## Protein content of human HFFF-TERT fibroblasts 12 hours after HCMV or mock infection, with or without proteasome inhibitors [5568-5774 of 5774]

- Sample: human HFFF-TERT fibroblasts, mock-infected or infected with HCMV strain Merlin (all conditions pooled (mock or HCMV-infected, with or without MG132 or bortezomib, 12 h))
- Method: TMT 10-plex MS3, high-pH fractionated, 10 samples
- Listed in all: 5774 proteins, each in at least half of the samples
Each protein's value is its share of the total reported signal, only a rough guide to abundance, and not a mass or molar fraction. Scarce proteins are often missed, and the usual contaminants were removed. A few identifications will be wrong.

| rank | gene | protein | organism | amount (ppm) |
| --- | --- | --- | --- | --- |
| 5568 | LRRC42 | Leucine-rich repeat-containing protein 42 | Homo sapiens | 10 |
| 5569 | HSCB | Iron-sulfur cluster co-chaperone protein HscB | Homo sapiens | 10 |
| 5570 | CKB | Creatine kinase B-type | Homo sapiens | 10 |
| 5571 | BBS9 | Protein PTHB1 | Homo sapiens | 10 |
| 5572 | NPHP3 | Nephrocystin-3 | Homo sapiens | 10 |
| 5573 | MIB2 | E3 ubiquitin-protein ligase MIB2 | Homo sapiens | 10 |
| 5574 | ABHD6 | Monoacylglycerol lipase ABHD6 | Homo sapiens | 10 |
| 5575 | CEP152 | Centrosomal protein of 152 kDa | Homo sapiens | 10 |
| 5576 | EPAS1 | Endothelial PAS domain-containing protein 1 | Homo sapiens | 10 |
| 5577 | ERO1B | ERO1-like protein beta | Homo sapiens | 10 |
| 5578 | TNFRSF12A | Tumor necrosis factor receptor superfamily member 12A | Homo sapiens | 10 |
| 5579 | GGA3 | ADP-ribosylation factor-binding protein GGA3 | Homo sapiens | 10 |
| 5580 | RGS2 | Regulator of G-protein signaling 2 | Homo sapiens | 10 |
| 5581 | POLR1H | DNA-directed RNA polymerase I subunit RPA12 | Homo sapiens | 10 |
| 5582 | LMF2 | Lipase maturation factor 2 | Homo sapiens | 10 |
| 5583 | SPCS1 | Signal peptidase complex subunit 1 | Homo sapiens | 10 |
| 5584 | LIN37 | Protein lin-37 homolog | Homo sapiens | 10 |
| 5585 | HEG1 | Protein HEG homolog 1 | Homo sapiens | 10 |
| 5586 | BRPF1 | Peregrin | Homo sapiens | 10 |
| 5587 | TYW3 | tRNA wybutosine-synthesizing protein 3 homolog | Homo sapiens | 10 |
| 5588 | EIF4ENIF1 | Eukaryotic translation initiation factor 4E transporter | Homo sapiens | 9.9 |
| 5589 | NGRN | Neugrin | Homo sapiens | 9.9 |
| 5590 | TOMM20 | Mitochondrial import receptor subunit TOM20 homolog | Homo sapiens | 9.9 |
| 5591 | ZRSR2 | U2 small nuclear ribonucleoprotein auxiliary factor 35 kDa subunit-related protein 2 | Homo sapiens | 9.9 |
| 5592 | HAUS7 | HAUS augmin-like complex subunit 7 | Homo sapiens | 9.9 |
| 5593 | HGFAC | Hepatocyte growth factor activator serine protease | Homo sapiens | 9.8 |
| 5594 | UL132 | Envelope glycoprotein UL132 | Human cytomegalovirus | 9.7 |
| 5595 | RIT1 | GTP-binding protein Rit1 | Homo sapiens | 9.7 |
| 5596 | FAT3 | Protocadherin Fat 3 | Homo sapiens | 9.7 |
| 5597 | VWF | von Willebrand factor | Homo sapiens | 9.6 |
| 5598 | CDYL | Chromodomain Y-like protein | Homo sapiens | 9.6 |
| 5599 | KIF14 | Kinesin-like protein KIF14 | Homo sapiens | 9.6 |
| 5600 | ZEB2 | Zinc finger E-box-binding homeobox 2 | Homo sapiens | 9.5 |
| 5601 | MIEF1 | Mitochondrial dynamics protein MIEF1 | Homo sapiens | 9.5 |
| 5602 | ZFYVE9 | Zinc finger FYVE domain-containing protein 9 | Homo sapiens | 9.5 |
| 5603 | THEM6 | Protein THEM6 | Homo sapiens | 9.5 |
| 5604 | HOMER1 | Homer protein homolog 1 | Homo sapiens | 9.4 |
| 5605 | GORAB | RAB6-interacting golgin | Homo sapiens | 9.4 |
| 5606 | HLA-F | HLA class I histocompatibility antigen, alpha chain F | Homo sapiens | 9.4 |
| 5607 | SLC35G2 | Solute carrier family 35 member G2 | Homo sapiens | 9.3 |
| 5608 | YTHDF2 | YTH domain-containing family protein 2 | Homo sapiens | 9.3 |
| 5609 | PHACTR4 | Phosphatase and actin regulator 4 | Homo sapiens | 9.3 |
| 5610 | TMEM168 | Transmembrane protein 168 | Homo sapiens | 9.2 |
| 5611 | KHDRBS3 | KH domain-containing, RNA-binding, signal transduction-associated protein 3 | Homo sapiens | 9.2 |
| 5612 | SLC4A7 | Sodium bicarbonate cotransporter 3 | Homo sapiens | 9.2 |
| 5613 | THTPA | Thiamine-triphosphatase | Homo sapiens | 9.2 |
| 5614 | ARHGEF10L | Rho guanine nucleotide exchange factor 10-like protein | Homo sapiens | 9.1 |
| 5615 | AKT3 | RAC-gamma serine/threonine-protein kinase | Homo sapiens | 9.1 |
| 5616 | CNOT11 | CCR4-NOT transcription complex subunit 11 | Homo sapiens | 9.1 |
| 5617 | ADAM17 | Disintegrin and metalloproteinase domain-containing protein 17 | Homo sapiens | 9.1 |
| 5618 | NBEA | Neurobeachin | Homo sapiens | 9.1 |
| 5619 | NHSL3 | NHS-like protein 3 | Homo sapiens | 9 |
| 5620 | RBBP8 | DNA endonuclease RBBP8 | Homo sapiens | 9 |
| 5621 | POGK | Pogo transposable element with KRAB domain | Homo sapiens | 9 |
| 5622 | ZNHIT2 | Zinc finger HIT domain-containing protein 2 | Homo sapiens | 9 |
| 5623 | ARPIN | Arpin | Homo sapiens | 9 |
| 5624 | KRT7 | Keratin, type II cytoskeletal 7 | Homo sapiens | 8.9 |
| 5625 | TECR | Very-long-chain enoyl-CoA reductase | Homo sapiens | 8.9 |
| 5626 | DCAF6 | DDB1- and CUL4-associated factor 6 | Homo sapiens | 8.9 |
| 5627 | POLR3C | DNA-directed RNA polymerase III subunit RPC3 | Homo sapiens | 8.9 |
| 5628 | MOCOS | Molybdenum cofactor sulfurase | Homo sapiens | 8.9 |
| 5629 | NRF1 | Nuclear respiratory factor 1 | Homo sapiens | 8.9 |
| 5630 | ZFP36L1 | mRNA decay activator protein ZFP36L1 | Homo sapiens | 8.9 |
| 5631 | TOP3A | DNA topoisomerase 3-alpha | Homo sapiens | 8.8 |
| 5632 | SLC12A9 | Solute carrier family 12 member 9 | Homo sapiens | 8.8 |
| 5633 | CCDC9B | Coiled-coil domain-containing protein 9B | Homo sapiens | 8.8 |
| 5634 | RGS19 | Regulator of G-protein signaling 19 | Homo sapiens | 8.8 |
| 5635 | RIDA | 2-iminobutanoate/2-iminopropanoate deaminase | Homo sapiens | 8.8 |
| 5636 | CLCN6 | H(+)/Cl(-) exchange transporter 6 | Homo sapiens | 8.8 |
| 5637 | IFT56 | Intraflagellar transport protein 56 | Homo sapiens | 8.7 |
| 5638 | SNRNP48 | U11/U12 small nuclear ribonucleoprotein 48 kDa protein | Homo sapiens | 8.7 |
| 5639 | ATP8B2 | Phospholipid-transporting ATPase ID | Homo sapiens | 8.7 |
| 5640 | DENND2A | DENN domain-containing protein 2A | Homo sapiens | 8.7 |
| 5641 | CDH6 | Cadherin-6 | Homo sapiens | 8.6 |
| 5642 | B4GALT7 | Beta-1,4-galactosyltransferase 7 | Homo sapiens | 8.6 |
| 5643 | AAGAB | Alpha- and gamma-adaptin-binding protein p34 | Homo sapiens | 8.6 |
| 5644 | DIP2A | Disco-interacting protein 2 homolog A | Homo sapiens | 8.6 |
| 5645 | NAPB | Beta-soluble NSF attachment protein | Homo sapiens | 8.6 |
| 5646 | RHOG | Rho-related GTP-binding protein RhoG | Homo sapiens | 8.5 |
| 5647 | TEPSIN | AP-4 complex accessory subunit Tepsin | Homo sapiens | 8.5 |
| 5648 | MRPS12 | Small ribosomal subunit protein uS12m | Homo sapiens | 8.4 |
| 5649 | ABHD2 | Monoacylglycerol lipase ABHD2 | Homo sapiens | 8.4 |
| 5650 | SEMA3B | Semaphorin-3B | Homo sapiens | 8.4 |
| 5651 | ZNF346 | Zinc finger protein 346 | Homo sapiens | 8.4 |
| 5652 | FZD1 | Frizzled-1 | Homo sapiens | 8.4 |
| 5653 | BMP1 | Bone morphogenetic protein 1 | Homo sapiens | 8.3 |
| 5654 | CIBAR1 | CBY1-interacting BAR domain-containing protein 1 | Homo sapiens | 8.3 |
| 5655 | STARD7 | StAR-related lipid transfer protein 7, mitochondrial | Homo sapiens | 8.2 |
| 5656 | IFT57 | Intraflagellar transport protein 57 homolog | Homo sapiens | 8.2 |
| 5657 | ARL15 | ADP-ribosylation factor-like protein 15 | Homo sapiens | 8.2 |
| 5658 | STK17A | Serine/threonine-protein kinase 17A | Homo sapiens | 8.2 |
| 5659 | PAG1 | Phosphoprotein associated with glycosphingolipid-enriched microdomains 1 | Homo sapiens | 8.2 |
| 5660 | MT-CO1 | Cytochrome c oxidase subunit 1 | Homo sapiens | 8.2 |
| 5661 | LAYN | Layilin | Homo sapiens | 8.2 |
| 5662 | WIPI1 | WD repeat domain phosphoinositide-interacting protein 1 | Homo sapiens | 8.1 |
| 5663 | ME3 | NADP-dependent malic enzyme, mitochondrial | Homo sapiens | 8.1 |
| 5664 | SGIP1 | SH3-containing GRB2-like protein 3-interacting protein 1 | Homo sapiens | 8.1 |
| 5665 | ZNF746 | Zinc finger protein 746 | Homo sapiens | 8.1 |
| 5666 | UBE2F | NEDD8-conjugating enzyme UBE2F | Homo sapiens | 8.1 |
| 5667 | CHMP4A | Charged multivesicular body protein 4a | Homo sapiens | 8.1 |
| 5668 | AJUBA | LIM domain-containing protein ajuba | Homo sapiens | 8 |
| 5669 | IPO13 | Importin-13 | Homo sapiens | 8 |
| 5670 | TNIP1 | TNFAIP3-interacting protein 1 | Homo sapiens | 8 |
| 5671 | KIRREL1 | Kin of IRRE-like protein 1 | Homo sapiens | 8 |
| 5672 | MIEN1 | Migration and invasion enhancer 1 | Homo sapiens | 7.9 |
| 5673 | NT5DC2 | 5'-nucleotidase domain-containing protein 2 | Homo sapiens | 7.9 |
| 5674 | EFEMP1 | EGF-containing fibulin-like extracellular matrix protein 1 | Homo sapiens | 7.9 |
| 5675 | KXD1 | KxDL motif-containing protein 1 | Homo sapiens | 7.8 |
| 5676 | ING1 | Inhibitor of growth protein 1 | Homo sapiens | 7.8 |
| 5677 | SLC17A5 | Sialin | Homo sapiens | 7.8 |
| 5678 | MBD4 | Methyl-CpG-binding domain protein 4 | Homo sapiens | 7.7 |
| 5679 | APOO | MICOS complex subunit MIC26 | Homo sapiens | 7.7 |
| 5680 | TADA2A | Transcriptional adapter 2-alpha | Homo sapiens | 7.7 |
| 5681 | SRSF6 | Serine/arginine-rich splicing factor 6 | Homo sapiens | 7.7 |
| 5682 | CD40 | Tumor necrosis factor receptor superfamily member 5 | Homo sapiens | 7.6 |
| 5683 | PXDC1 | PX domain-containing protein 1 | Homo sapiens | 7.6 |
| 5684 | NUP42 | Nucleoporin NUP42 | Homo sapiens | 7.5 |
| 5685 | WDTC1 | WD and tetratricopeptide repeats protein 1 | Homo sapiens | 7.5 |
| 5686 | FOXF1 | Forkhead box protein F1 | Homo sapiens | 7.5 |
| 5687 | PGAM5 | Serine/threonine-protein phosphatase PGAM5, mitochondrial | Homo sapiens | 7.5 |
| 5688 | APOOL | MICOS complex subunit MIC27 | Homo sapiens | 7.5 |
| 5689 | XYLB | Xylulose kinase | Homo sapiens | 7.4 |
| 5690 | TYW1 | S-adenosyl-L-methionine-dependent tRNA 4-demethylwyosine synthase TYW1 | Homo sapiens | 7.4 |
| 5691 | IER2 | Immediate early response gene 2 protein | Homo sapiens | 7.4 |
| 5692 | CLNS1A | Methylosome subunit pICln | Homo sapiens | 7.4 |
| 5693 | LACC1 | Purine nucleoside phosphorylase LACC1 | Homo sapiens | 7.3 |
| 5694 | PHLDA2 | Pleckstrin homology-like domain family A member 2 | Homo sapiens | 7.3 |
| 5695 | PRICKLE2 | Prickle-like protein 2 | Homo sapiens | 7.3 |
| 5696 | POU2F1 | POU domain, class 2, transcription factor 1 | Homo sapiens | 7.2 |
| 5697 | SH3BP5L | SH3 domain-binding protein 5-like | Homo sapiens | 7.2 |
| 5698 | ZRANB2 | Zinc finger Ran-binding domain-containing protein 2 | Homo sapiens | 7.1 |
| 5699 | NDUFV3 | NADH dehydrogenase [ubiquinone] flavoprotein 3, mitochondrial | Homo sapiens | 7.1 |
| 5700 | NEIL2 | Endonuclease 8-like 2 | Homo sapiens | 7 |
| 5701 | SLC8A1 | Sodium/calcium exchanger 1 | Homo sapiens | 7 |
| 5702 | CISD1 | CDGSH iron-sulfur domain-containing protein 1 | Homo sapiens | 7 |
| 5703 | PPP2R5C | Serine/threonine-protein phosphatase 2A 56 kDa regulatory subunit gamma isoform | Homo sapiens | 7 |
| 5704 | COPS7B | COP9 signalosome complex subunit 7b | Homo sapiens | 6.9 |
| 5705 | ADARB1 | Double-stranded RNA-specific editase 1 | Homo sapiens | 6.9 |
| 5706 | ZDHHC5 | Palmitoyltransferase ZDHHC5 | Homo sapiens | 6.9 |
| 5707 | RNF220 | E3 ubiquitin-protein ligase RNF220 | Homo sapiens | 6.8 |
| 5708 | PARD3 | Partitioning defective 3 homolog | Homo sapiens | 6.8 |
| 5709 | EDEM2 | ER degradation-enhancing alpha-mannosidase-like protein 2 | Homo sapiens | 6.7 |
| 5710 | POP4 | Ribonuclease P protein subunit p29 | Homo sapiens | 6.7 |
| 5711 | GATAD2A | Transcriptional repressor p66-alpha | Homo sapiens | 6.6 |
| 5712 | GCAT | 2-amino-3-ketobutyrate coenzyme A ligase, mitochondrial | Homo sapiens | 6.6 |
| 5713 | STEEP1 | STING ER exit protein | Homo sapiens | 6.6 |
| 5714 | TIMM29 | Mitochondrial import inner membrane translocase subunit Tim29 | Homo sapiens | 6.6 |
| 5715 | ZNF507 | Zinc finger protein 507 | Homo sapiens | 6.6 |
| 5716 | LRRC58 | Leucine-rich repeat-containing protein 58 | Homo sapiens | 6.6 |
| 5717 | UL78 | Protein UL78 | Human cytomegalovirus | 6.5 |
| 5718 | C1orf174 | UPF0688 protein C1orf174 | Homo sapiens | 6.5 |
| 5719 | HMGN5 | High mobility group nucleosome-binding domain-containing protein 5 | Homo sapiens | 6.5 |
| 5720 | FOXJ3 | Forkhead box protein J3 | Homo sapiens | 6.4 |
| 5721 | CRTC1 | CREB-regulated transcription coactivator 1 | Homo sapiens | 6.3 |
| 5722 | RBSN | Rabenosyn-5 | Homo sapiens | 6.3 |
| 5723 | VPS13D | Intermembrane lipid transfer protein VPS13D | Homo sapiens | 6.3 |
| 5724 | EXOSC1 | Exosome complex component CSL4 | Homo sapiens | 6.2 |
| 5725 | CACNB3 | Voltage-dependent L-type calcium channel subunit beta-3 | Homo sapiens | 6.2 |
| 5726 | PLPP1 | Phospholipid phosphatase 1 | Homo sapiens | 6.2 |
| 5727 | APOE | Apolipoprotein E | Homo sapiens | 6.1 |
| 5728 | CHKA | Choline kinase alpha | Homo sapiens | 6.1 |
| 5729 | SZRD1 | SUZ RNA-binding domain-containing | Homo sapiens | 5.9 |
| 5730 | INTS11 | Integrator complex subunit 11 | Homo sapiens | 5.9 |
| 5731 | ID3 | DNA-binding protein inhibitor ID-3 | Homo sapiens | 5.9 |
| 5732 | NXT2 | NTF2-related export protein 2 | Homo sapiens | 5.9 |
| 5733 | BLTP1 | Bridge-like lipid transfer protein family member 1 | Homo sapiens | 5.9 |
| 5734 | TMEM222 | Transmembrane protein 222 | Homo sapiens | 5.8 |
| 5735 | INPP5F | Phosphatidylinositide phosphatase SAC2 | Homo sapiens | 5.8 |
| 5736 | IFT20 | Intraflagellar transport protein 20 homolog | Homo sapiens | 5.8 |
| 5737 | PLSCR3 | Phospholipid scramblase 3 | Homo sapiens | 5.7 |
| 5738 | SLC16A1 | Monocarboxylate transporter 1 | Homo sapiens | 5.7 |
| 5739 | KANSL3 | KAT8 regulatory NSL complex subunit 3 | Homo sapiens | 5.7 |
| 5740 | PUS10 | tRNA pseudouridine synthase Pus10 | Homo sapiens | 5.7 |
| 5741 | UL38 | Apoptosis inhibitor UL38 | Human cytomegalovirus | 5.7 |
| 5742 | PPFIA3 | Liprin-alpha-3 | Homo sapiens | 5.6 |
| 5743 | TRAPPC14 | Trafficking protein particle complex subunit 14 | Homo sapiens | 5.5 |
| 5744 | TMEM70 | Transmembrane protein 70, mitochondrial | Homo sapiens | 5.4 |
| 5745 | ATP6V1F | V-type proton ATPase subunit F | Homo sapiens | 5.3 |
| 5746 | SPATA13 | Spermatogenesis-associated protein 13 | Homo sapiens | 5.2 |
| 5747 | TCF12 | Transcription factor 12 | Homo sapiens | 5.2 |
| 5748 | PTOV1 | Prostate tumor-overexpressed gene 1 protein | Homo sapiens | 5.1 |
| 5749 | STARD10 | START domain-containing protein 10 | Homo sapiens | 5 |
| 5750 | EXOSC8 | Exosome complex component RRP43 | Homo sapiens | 5 |
| 5751 | LOXL1 | Lysyl oxidase homolog 1 | Homo sapiens | 4.9 |
| 5752 | FBLIM1 | Filamin-binding LIM protein 1 | Homo sapiens | 4.9 |
| 5753 | TRIR | Telomerase RNA component interacting RNase | Homo sapiens | 4.8 |
| 5754 | ACP3 | Prostatic acid phosphatase | Homo sapiens | 4.7 |
| 5755 | GLRX5 | Glutaredoxin-related protein 5, mitochondrial | Homo sapiens | 4.7 |
| 5756 | SCAMP4 | Secretory carrier-associated membrane protein 4 | Homo sapiens | 4.7 |
| 5757 | MGA | MAX gene-associated protein | Homo sapiens | 4.6 |
| 5758 | GATAD2B | Transcriptional repressor p66-beta | Homo sapiens | 4.5 |
| 5759 | MKRN1 | E3 ubiquitin-protein ligase makorin-1 | Homo sapiens | 4.5 |
| 5760 | TIMM23B | Mitochondrial import inner membrane translocase subunit Tim23B | Homo sapiens | 4.5 |
| 5761 | CHCHD4 | Mitochondrial intermembrane space import and assembly protein 40 | Homo sapiens | 4.4 |
| 5762 | ZNF330 | Zinc finger protein 330 | Homo sapiens | 4.3 |
| 5763 | ARL6IP1 | ADP-ribosylation factor-like protein 6-interacting protein 1 | Homo sapiens | 4.2 |
| 5764 | RIPOR3 | RIPOR family member 3 | Homo sapiens | 4 |
| 5765 | CCDC124 | Coiled-coil domain-containing protein 124 | Homo sapiens | 3.9 |
| 5766 | ALG1 | Chitobiosyldiphosphodolichol beta-mannosyltransferase | Homo sapiens | 3.9 |
| 5767 | SDF2L1 | Stromal cell-derived factor 2-like protein 1 | Homo sapiens | 3.7 |
| 5768 | CHST15 | Carbohydrate sulfotransferase 15 | Homo sapiens | 3.7 |
| 5769 | ICAM5 | Intercellular adhesion molecule 5 | Homo sapiens | 3.6 |
| 5770 | TRIM62 | E3 ubiquitin-protein ligase TRIM62 | Homo sapiens | 3.4 |
| 5771 | PLEKHG2 | Pleckstrin homology domain-containing family G member 2 | Homo sapiens | 3.4 |
| 5772 | KDSR | 3-ketodihydrosphingosine reductase | Homo sapiens | 3.2 |
| 5773 | RUNX1 | Runt-related transcription factor 1 | Homo sapiens | 3 |
| 5774 | TTYH3 | Protein tweety homolog 3 | Homo sapiens | 3 |